**I79_008577 – Syndecan in Cricetulus griseus [G3HDJ3]**

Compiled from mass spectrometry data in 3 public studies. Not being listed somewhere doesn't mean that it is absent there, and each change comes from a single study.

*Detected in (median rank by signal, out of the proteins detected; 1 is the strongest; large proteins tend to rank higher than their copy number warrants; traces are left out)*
- CHO-K1 cells — no. 1400 of 5500 (1 study)
- CHO-K1GS cells — no. 2400 of 4700 (1 study)

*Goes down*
- stationary phase (168 h) vs exponential growth phase (96 h) — non-antibody-producing CHO-K1GS cells grown in shake-flask culture — quantified only in Exponential (n=4)

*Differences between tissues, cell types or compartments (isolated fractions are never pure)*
- small extracellular vesicles vs soluble host cell protein, late death phase — Cricetulus griseus CHO-K1 cells — quantified only in HCP late death (n=2)